hldD, ADP-L-glycero-D-manno-heptose-6-epimerase in Pseudomonas aeruginosa [Q9HYQ8]

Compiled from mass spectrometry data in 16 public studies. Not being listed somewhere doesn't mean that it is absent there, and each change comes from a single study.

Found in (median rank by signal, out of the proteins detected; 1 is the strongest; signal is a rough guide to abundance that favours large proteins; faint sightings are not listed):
cultured cells (Pseudomonas aeruginosa with Pseudomonas phage WCHPA-P1): #600 of 3400 (1 study)
cultured cells (Pseudomonas aeruginosa with Achromobacter xylosoxidans): #350 of 840 (1 study)
cultured cells: #850 of 2600 (13 studies, middle half 820 to 1500)
cultured cells (Pseudomonas aeruginosa with Pseudomonas phage phiKZ): #1800 of 3300 (1 study)
intracellular in epithelial cells (Pseudomonas aeruginosa with Homo sapiens): #2800 of 4200 (1 study)

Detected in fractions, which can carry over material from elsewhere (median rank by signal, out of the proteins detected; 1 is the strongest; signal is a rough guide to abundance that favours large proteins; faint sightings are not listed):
cultured cells, extracellular vesicles: #470 of 1800 (1 study)

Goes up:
hydrogen peroxide (2 h) vs untreated 2 h control, in Pseudomonas aeruginosa clinical isolate LESlike1 grown in cation-adjusted Mueller-Hinton broth: 3.1x (n=4)
oxaborole-resistant mutant 10 vs wild type, in Pseudomonas aeruginosa cultured in LB medium to early stationary phase: 1.5x (n=4)

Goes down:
10 µM calprotectin vs untreated, in Pseudomonas aeruginosa PA14 cells grown in metal-replete chemically defined medium: 1.5x (n=5)
carbenicillin (4 h) vs untreated 4 h control, in Pseudomonas aeruginosa clinical isolate LESB58 grown in cation-adjusted Mueller-Hinton broth: 3.6x (n=4)
phiKZ infection (5 min) vs uninfected, without Juk, in Pseudomonas aeruginosa cells grown in culture: 1.5x (n=3)